**pdlim2 PDZ and LIM domain protein 2, Danio rerio [A0A8M3AVD9]**

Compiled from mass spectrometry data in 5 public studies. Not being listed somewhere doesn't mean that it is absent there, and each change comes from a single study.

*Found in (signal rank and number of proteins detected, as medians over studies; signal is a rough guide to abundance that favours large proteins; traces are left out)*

- sperm: #3000 of 4700 (1 study)
- liver: #3400 of 5200 (1 study)
- larval trunk: #3600 of 5700 (1 study)
- PAC2 cells: #4200 of 6400 (1 study)

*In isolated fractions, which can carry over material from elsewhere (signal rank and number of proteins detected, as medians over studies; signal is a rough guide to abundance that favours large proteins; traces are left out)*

- lens, nucleus: #300 of 1500 (1 study)

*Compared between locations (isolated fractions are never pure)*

- lens nucleus vs lens cortex, in lens of adult wild-type AB zebrafish: 2.4x higher (n=3)